Proteins co-purifying with FLAG-tagged KANSL2 from human THP1 leukemia cells

KANSL2 is a subunit of the NSL complex, one of two chromatin-associated complexes that contain the histone acetyltransferase KAT8 (MOF). Human THP1 acute monocytic leukemia cells carrying FLAG-tagged KANSL2 were lysed and immunoprecipitated with anti-FLAG beads. Parental THP1 cells without a tag went through the same procedure to reveal proteins that bind the beads non-specifically. Bound proteins were quantified with TMTpro isobaric labels.

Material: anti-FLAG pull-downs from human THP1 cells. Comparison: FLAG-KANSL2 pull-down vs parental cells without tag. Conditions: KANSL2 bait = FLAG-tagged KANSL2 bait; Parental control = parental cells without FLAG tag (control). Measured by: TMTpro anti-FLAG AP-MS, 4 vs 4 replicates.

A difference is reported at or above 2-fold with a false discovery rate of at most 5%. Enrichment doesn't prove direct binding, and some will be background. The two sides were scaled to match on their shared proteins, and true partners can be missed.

Of 425 proteins compared, 17 were enriched.

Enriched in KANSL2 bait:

| gene | fold change | consistent replicates |
| --- | --- | --- |
| PHF20L1 | 68000× | 4/4 |
| MCRS1 | 400× | 4/4 |
| WDR5 | 240× | 4/4 |
| KANSL1 | 67× | 4/4 |
| KANSL2 | 60× | 4/4 |
| PHF20 | 35× | 4/4 |
| KANSL3 | 31× | 4/4 |
| HCFC1 | 11× | 4/4 |
| OGT | 2.5× | 4/4 |
| BASP1 | 2.4× | 4/4 |
| CALR | 2.2× | 4/4 |
| HDAC6 | 2.2× | 4/4 |
| P4HB | 2.1× | 4/4 |
| P4HA1 | 2.1× | 4/4 |
| KAT8 | 2.1× | 4/4 |
| MNDA | 2× | 4/4 |
| CEP170 | 2× | 4/4 |

The top of the list is the NSL core: KANSL1, KANSL2, KANSL3, MCRS1, WDR5, PHF20 and PHF20L1, along with the known NSL partners HCFC1 and OGT. KAT8 itself is enriched only about twofold. The extreme fold for PHF20L1 reflects near-background signal in the untagged control rather than a precise ratio, and the modestly enriched ER chaperones such as calreticulin and P4HB may be non-specific binders.